== Nek4 – Serine/threonine-protein kinase Nek4 in Mus musculus ==

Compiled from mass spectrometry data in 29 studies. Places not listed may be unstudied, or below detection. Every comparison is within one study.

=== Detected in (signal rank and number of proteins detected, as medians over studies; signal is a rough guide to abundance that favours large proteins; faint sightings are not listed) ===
- mini-oocytes  #1800 of 6000 (1 study)
- tenocytes  #2000 of 6200 (1 study)
- round spermatids  #2600 of 6100 (2 studies, 1900 to 3400)
- embryonic stem cells  #3500 of 5700 (3 studies, 2900 to 5000)
- spermatocytes  #4000 of 7000 (1 study)
- testis  #4300 of 7200 (4 studies, 2700 to 4700)
- spermatogonia  #4000 of 5900 (2 studies, 3100 to 4900)
- IMG microglial cells  #4700 of 8100 (1 study)
- E0771 cells  #4100 of 6000 (1 study)
- retina  #4500 of 7300 (1 study)
- striatum  #4900 of 8800 (1 study)
- brain  #5300 of 9700 (2 studies, 5200 to 5400)
- kidney  #5600 of 11000 (1 study)
- liver  #6100 of 11000 (1 study)
- cortical neurons  #5500 of 8600 (1 study)
- blood progenitor cells  #5600 of 8300 (1 study)
- primary neurons  #6400 of 9200 (1 study)
- lung  #6800 of 9700 (1 study)

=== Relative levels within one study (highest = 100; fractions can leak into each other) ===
- dorsal spinal cord 100, sciatic nerve 6, dorsal root ganglion 6

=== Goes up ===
- decellularized extracellular matrix of colon from mice | DSS colitis day 38 vs healthy | quantified only in DSS day 38 (n=5)
- mouse CCE embryonic stem cells | wild-type LSD1 rescue vs Lsd1 knockout | 2.3× (n=4)
- mouse CCE embryonic stem cells | catalytic-mutant LSD1 (A540E/K662A) rescue vs Lsd1 knockout | 2.7× (n=4)
- RAW264.7-Dox-Cas9 mouse macrophage cells with Cas9 induced by doxycycline | Psmb7 knockout vs ROSA control knockout, both stimulated with LPS | 1.7× (n=3)
- sorted male germ cells from mouse testis | zygotene vs leptotene spermatocytes | 1.9× (n=3)
- sorted male germ cells from mouse testis | early pachytene vs zygotene spermatocytes | 1.7× (n=3)
- testes of adult mice | Mov10l1 conditional knockout vs littermate control | 1.8× (n=5)

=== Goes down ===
- splenic follicular B cells from mice, sorted and activated in culture with anti-IgM and IL-4 for 24 h | Myc knockout vs control | quantified only in Control (n=3)
- primary CD4+ T cells from mice transduced with an empty vector | CD3/CD28 activation for 24 h vs non-stimulated, empty vector | 1.8× (n=4)
- 46C mouse embryonic stem cells | 2i + LIF medium vs serum + LIF medium | 1.7× (n=2)
- mouse CCE embryonic stem cells | Lsd1 knockout vs wild type | 2.2× (n=4)
- RAW264.7-Dox-Cas9 mouse macrophage cells with Cas9 induced by doxycycline | LPS vs untreated, in ROSA control knockout cells | 1.9× (n=3)

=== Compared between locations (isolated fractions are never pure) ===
- Mus musculus | dorsal spinal cord vs dorsal root ganglia | 14× higher (n=6)

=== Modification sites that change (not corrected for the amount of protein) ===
- S430 phosphorylation (Q9Z1J2): mouse 3T3-L1 adipocytes differentiated in culture | chronic insulin vs untreated, both insulin-stimulated | 2× lower (n=4)